CELE_F55F3.2 Carboxylic ester hydrolase in Caenorhabditis elegans [Q8MQ23]

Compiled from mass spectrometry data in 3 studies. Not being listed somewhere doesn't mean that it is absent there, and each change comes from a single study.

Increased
  day 5 vs day 1 of adulthood, wild type, in whole adult C. elegans worms: 2.2x (n=4)

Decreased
  day 15 vs day 1 of adulthood, wild type, in whole adult C. elegans worms: 3.8x (n=4)
  adult day 12 vs adult day 2, both control RNAi, in whole adult Caenorhabditis elegans worms fed E. coli HT115: quantified only in control day 2 (n=5)
  cisplatin (300 ug/ml, 6 h) vs untreated, in sek-1 mutants, in 1-day-old adult Caenorhabditis elegans sek-1 mutant worms: 1.8x (n=4)